# Secretome of human hBMSC-TERT stromal cells after 3 days of osteoblastic induction compared with basal medium

Telomerase-immortalized human bone marrow stromal cells (hBMSC-TERT) were either kept in basal medium or switched for 3 days to osteoblastic induction medium. This medium contains dexamethasone, ascorbic acid, beta-glycerophosphate and 1,25-dihydroxyvitamin D3, which push the cells toward bone-forming osteoblasts. Serum-free conditioned medium collected over 24 hours from each condition was compared.

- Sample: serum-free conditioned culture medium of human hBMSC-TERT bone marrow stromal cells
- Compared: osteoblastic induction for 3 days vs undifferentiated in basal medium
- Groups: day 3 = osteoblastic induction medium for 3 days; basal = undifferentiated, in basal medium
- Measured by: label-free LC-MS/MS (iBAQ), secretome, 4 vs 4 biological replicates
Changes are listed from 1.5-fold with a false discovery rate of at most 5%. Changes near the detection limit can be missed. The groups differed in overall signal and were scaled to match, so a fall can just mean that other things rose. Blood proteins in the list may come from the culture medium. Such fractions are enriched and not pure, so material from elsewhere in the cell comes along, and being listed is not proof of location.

Of 107 proteins compared, 1 was higher and none lower in “day 3” than in “basal”.

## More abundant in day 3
THBS1: 53×, 4/4 agree, q=0.02.

Thrombospondin-1 is a large matricellular glycoprotein that binds matrix components and activates latent TGF-beta. The two conditions differ in the full set of induction supplements, including a glucocorticoid and ascorbate, so the change cannot be attributed to any single factor.